**Pank1, Pantothenate kinase 1, Mus musculus**

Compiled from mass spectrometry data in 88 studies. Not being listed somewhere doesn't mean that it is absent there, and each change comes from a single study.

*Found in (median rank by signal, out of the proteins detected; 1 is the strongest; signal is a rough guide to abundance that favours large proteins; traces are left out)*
- brown adipose tissue: #1500 of 4300 (9 studies, middle half 1300 to 1800)
- 8-cell embryo: #1500 of 2400 (1 study)
- adipose tissue: #2600 of 6500 (1 study)
- midbrain: #2600 of 5100 (1 study)
- kidney tubules: #2900 of 6100 (2 studies, 2400 to 3300)
- liver: #2900 of 6200 (33 studies, middle half 2600 to 3500)
- kidney: #3000 of 5900 (12 studies, middle half 2600 to 3500)
- striatum: #3100 of 5800 (2 studies, 2500 to 3700)
- diaphragm: #3300 of 6100 (1 study)
- ovary: #3700 of 7900 (1 study)
- heart left ventricle: #3100 of 5000 (1 study)
- mast cells: #3700 of 6600 (1 study)
- gonadal adipose tissue: #3800 of 6400 (1 study)
- kidney glomerulus: #4400 of 8800 (1 study)
- cerebral cortex: #4000 of 6700 (2 studies, 3400 to 4500)
- spleen: #4000 of 7000 (2 studies, 3000 to 5100)
- embryonic stem cells: #4200 of 6700 (4 studies, 3200 to 4600)
- testis: #4700 of 8400 (3 studies, 4400 to 4800)
- heart: #4300 of 6800 (2 studies, 4100 to 4500)
- colon: #5100 of 9400 (2 studies, 4900 to 5400)
- hepatocytes: #4700 of 7700 (2 studies, 4300 to 5000)
- glomeruli: #5300 of 9700 (1 study)
- visceral adipose tissue: #5100 of 8700 (1 study)
- muscle stem cells: #4500 of 6900 (1 study)
- subcutaneous adipose tissue: #5200 of 8700 (1 study)
- brain: #5200 of 8700 (2 studies, 4800 to 5700)
- embryo head: #4900 of 7400 (1 study)
- spinal cord: #4800 of 6900 (1 study)
- blood progenitor cells: #5400 of 8300 (1 study)
- cortical neurons: #5700 of 8600 (1 study)

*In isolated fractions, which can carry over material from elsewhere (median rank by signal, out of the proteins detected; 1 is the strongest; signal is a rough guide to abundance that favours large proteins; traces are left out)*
- brown adipose tissue, mitochondria: #1200 of 4300 (1 study)

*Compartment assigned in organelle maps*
- cytoplasm: liver

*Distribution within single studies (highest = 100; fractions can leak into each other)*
- kidney 100, liver 64, brain 48
- fractions of neural stem cells: cytosol 100, whole 53, nucleus 33

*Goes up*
- splenic follicular B cells from mice, sorted and activated in culture with anti-IgM and IL-4 for 24 h; Myc knockout vs control: 1.7-fold (n=3)
- primary B cells from mouse lymph nodes; activated vs naive: 1.7-fold (n=3)
- kidney of C57BL/6J mice; 4 weeks vs 1 week of age: 1.6-fold (n=10)
- liver of mice; Coasy ASO vs control ASO, both on CDAHFD: 1.5-fold (n=6)
- oocytes isolated from mouse ovaries; postnatal day 10 vs day 5: 2.8-fold (n=6)
- spleen of C57BL/6J mice; 4 weeks vs 1 week of age: 1.6-fold (n=10)

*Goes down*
- splenic CD23+ B cells from mice, purified and stimulated in vitro; TLR9 ligand added vs none, in wild-type B cells stimulated with anti-IgM and anti-CD40: 1.5-fold (n=4)
- splenic CD23+ B cells from mice, purified and stimulated in vitro; TLR9 ligand added vs none, in Rock1 knockout B cells stimulated with anti-IgM and anti-CD40: 1.6-fold (n=4)
- livers of adult female mice after 24 h fasting; hepatocyte Tsc1 knockout with RagA GTP vs wild type: 2-fold (n=4)
- cytoplasmic fraction of livers from 3-month-old C57BL/6 mice; hepatocyte-specific Atg7 knockout vs control: 2-fold
- cultured primary mouse mast cells; IgE and IL-4 vs untreated: 1.5-fold (n=4)
- primary hepatocytes isolated from liver of adult male C57BL/6NTac mice and 2D-cultured vs liver of adult male C57BL/6NTac mice; 24 h 2D culture of primary hepatocytes vs whole liver: quantified only in Liver (n=8)

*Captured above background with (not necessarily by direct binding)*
- streptavidin pull-downs of biotin-tetrazine clicked proteins from mouse DC2.4 dendritic cells; 10 µM sterculic acid vs vehicle, both after 100 ng/mL LPS for 24 h: quantified only in sterculic acid + LPS (n=3)

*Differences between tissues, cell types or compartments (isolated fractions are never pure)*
- Mus musculus; kidney vs brain: 2.1-fold higher (n=2)
- Mus musculus nuclear extract; kidney vs liver, ZT10: 2.1-fold higher (n=3)
- Mus musculus; liver vs brain: 1.3-fold higher (n=2)
- mouse neural stem cells; nucleus vs cytosol: 2.7-fold lower (n=4)

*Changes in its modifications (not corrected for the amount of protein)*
- S11 phosphorylation (Q8K4K6): 3T3-L1 adipocytes differentiated in culture from fibroblasts; insulin stimulation vs no insulin, both untreated: quantified only in control insulin (n=4)
- S11 phosphorylation (Q8K4K6): mouse 3T3-L1 adipocytes differentiated in culture; insulin (100 nM, 10 min) vs no insulin, in control cells: 15-fold higher (n=6)
- S11 phosphorylation (Q8K4K6): mouse 3T3-L1 adipocytes differentiated in culture; insulin (100 nM, 10 min) vs no insulin, in dexamethasone-treated cells: 2.9-fold higher (n=4)
- S11 phosphorylation (Q8K4K6): mouse Ba/F3 pro-B cells expressing JAK2; JAK2 V617F vs wild-type JAK2, both untreated: 1.7-fold lower (n=4)
- S11 phosphorylation (Q8K4K6): cortex of 4-6 week-old mice; TrkC D240A;D242A knock-in vs wild type: 1.3-fold lower (n=4)
- S11 phosphorylation (Q8K4K6): ULK1/ULK2 double knockout mouse embryonic fibroblasts; HBSS starvation (1 h) vs fed DMEM, in ULK1-re-expressing cells: 1.5-fold lower (n=5)
- S165 phosphorylation (Q8K4K6): mouse Ba/F3 pro-B cells expressing JAK2; ruxolitinib and EPO vs EPO alone, wild-type JAK2: 1.7-fold higher (n=4)